**ytfQ, Galactofuranose-binding protein YtfQ, Escherichia coli [P39325]**

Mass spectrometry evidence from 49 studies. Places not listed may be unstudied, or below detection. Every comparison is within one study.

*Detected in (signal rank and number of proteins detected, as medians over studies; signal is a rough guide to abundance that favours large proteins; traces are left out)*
  cultured cells (Escherichia coli with Piromyces finnis)	#220 of 1600 (1 study)
  biofilm	#340 of 2100 (2 studies, 260 to 430)
  cultured cells (Escherichia coli with Escherichia phage hildybeyeler)	#460 of 2400 (1 study)
  cultured cells	#740 of 1900 (40 studies, middle half 380 to 930)
  cultured cells (Escherichia coli with Escherichia virus T7)	#1700 of 2700 (1 study)

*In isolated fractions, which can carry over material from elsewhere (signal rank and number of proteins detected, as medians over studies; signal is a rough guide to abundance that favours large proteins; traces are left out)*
  colony biofilm, outer membrane and extracellular matrix	#140 of 610 (1 study)

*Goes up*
  combined ettA, uup, yheS and ybiT deletion vs wild type — Escherichia coli BW25113 total proteome — 2.7× (n=2)
  fur deletion vs wild type, anaerobic growth — uropathogenic Escherichia coli CFT073 cells grown in MOPS glucose minimal medium — 1.6× (n=3)
  rpoB H526Y mutant vs wild type — Escherichia coli MG1655 cultures grown to mid-log phase — 3.4× (n=3)
  evolved K4Me1 vs K4e parental strain, during mevalonate production — engineered formatotrophic Escherichia coli K4 strains carrying the mevalonate pathway plasmid — 2.2× (n=4)
  K4M* strain vs K4e parental strain — engineered formatotrophic Escherichia coli K4 strains — 1.7× (n=3)
  evolved K4Me1 vs K4e parental strain — engineered formatotrophic Escherichia coli K4 strains — 2× (n=3)
  evolved K4Me2 vs K4e parental strain — engineered formatotrophic Escherichia coli K4 strains — 2.2× (n=3)
  Resc4 expression vs natural metC expression — soluble fraction of E. coli delta metC cells grown in minimal medium to stationary phase — 1.8× (n=3)
  tsp deletion vs wild type — Escherichia coli K-12 MG1655 cells in late stationary phase LB culture — 1.7× (n=3)

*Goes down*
  pta mutant vs wild type — Escherichia coli cells — 2.5× (n=3)
  periplasmic hGH production (DsbA signal peptide) vs empty vector — Escherichia coli W3110 Δrha cells carrying a rhamnose-inducible expression vector, grown in LB — quantified only in empty vector (n=3)
  periplasmic hGH production (Hbp signal peptide) vs empty vector — Escherichia coli W3110 Δrha cells carrying a rhamnose-inducible expression vector, grown in LB — quantified only in empty vector (n=3)
  periplasmic hGH production (OmpA signal peptide) vs empty vector — Escherichia coli W3110 Δrha cells carrying a rhamnose-inducible expression vector, grown in LB — quantified only in empty vector (n=3)
  periplasmic hGH production (PhoA signal peptide) vs empty vector — Escherichia coli W3110 Δrha cells carrying a rhamnose-inducible expression vector, grown in LB — quantified only in empty vector (n=3)
  aerobic vs anaerobic growth, wild type — Escherichia coli K-12 MG1655 cells grown in MOPS glucose minimal medium — 3.7× (n=3)
  90 min outgrowth vs stationary phase (0 min) — Escherichia coli K-12 cells growing in LB — 2.2× (n=2)
  reduced CM-AMP1 (sub-lethal) vs untreated — Escherichia coli K-12 cultures — 1.6× (n=5)
  nitroxoline-resistant mutant M1 vs wild type — Escherichia coli ATCC 25922 grown to early stationary phase in Mueller-Hinton broth — 3.7× (n=4)
  nitroxoline-resistant mutant M7 vs wild type — Escherichia coli ATCC 25922 grown to early stationary phase in Mueller-Hinton broth — 4.5× (n=4)
  nitroxoline-resistant mutant M10 vs wild type — Escherichia coli ATCC 25922 grown to early stationary phase in Mueller-Hinton broth — 6.2× (n=4)
  lon E240K suppressor vs rnpA49 parent, both at 30 C — Escherichia coli K-12 MG1655 cultures — 1.6× (n=2)
  lon E240K suppressor vs rnpA49 parent, both at 40 C — Escherichia coli K-12 MG1655 cultures — 2.2× (n=2)
  5x rnpA49 amplification vs rnpA49 parent, both at 40 C — Escherichia coli K-12 MG1655 cultures — 1.6× (n=2)
  tusA deletion vs wild type — Escherichia coli BW25113 cells grown anaerobically in LB with nitrate — 1.9× (n=3)
  corramycin (0.125x MIC) vs DMSO — Escherichia coli ATCC 25922 cells grown in LB to early stationary phase — 6.7× (n=4)
  glucose plus casamino acids vs glucose only, strain LY177 — Escherichia coli cells grown in M9 minimal medium — 2.9× (n=3)
  0.5 mM IPTG vs no IPTG, phaB plasmid — engineered E. coli strain MX203 cultures — 2.6× (n=3)